BT_1344 Glycoside transferase family 4, Bacteroides thetaiotaomicron [Q8A830]

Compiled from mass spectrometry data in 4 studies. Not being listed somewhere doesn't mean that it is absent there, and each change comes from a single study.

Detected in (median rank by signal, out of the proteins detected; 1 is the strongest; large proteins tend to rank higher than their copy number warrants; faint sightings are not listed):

* cultured cells | no. 1100 of 2000 (2 studies, 900 to 1300)

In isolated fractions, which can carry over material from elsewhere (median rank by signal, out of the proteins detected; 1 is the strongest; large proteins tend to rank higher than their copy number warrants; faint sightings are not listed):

* cultured cells, membranes | no. 460 of 3200 (1 study)

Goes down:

* Bacteroides thetaiotaomicron grown anaerobically in mGAM medium; co-culture with Agathobacter rectalis vs mono-culture: 1.7-fold (n=4)